== NADH:ubiquinone oxidoreductase subunit V3 (NdufV3) in Drosophila melanogaster [Q9VZ01] ==

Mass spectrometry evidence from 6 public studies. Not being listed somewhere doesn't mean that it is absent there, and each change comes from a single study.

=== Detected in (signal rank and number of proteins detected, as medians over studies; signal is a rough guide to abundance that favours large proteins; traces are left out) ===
head — #1900 of 4600 (2 studies, 1700 to 2200)
prepupa — #4400 of 6900 (1 study)

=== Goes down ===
salm knockdown vs wild type, in indirect flight muscles of adult Drosophila melanogaster: 2.2x (n=2)
POLγ exonuclease-deficient mtDNA mutator vs tamas wild-type control, in whole third instar Drosophila melanogaster larvae: 2.8x (n=4)
0 h RPF vs -4 h RPF, in midguts of w1118 Drosophila melanogaster animals: 2x (n=4)

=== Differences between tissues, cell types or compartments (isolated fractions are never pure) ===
jump muscle vs flight muscle, in Drosophila melanogaster: 7.2x lower (n=2)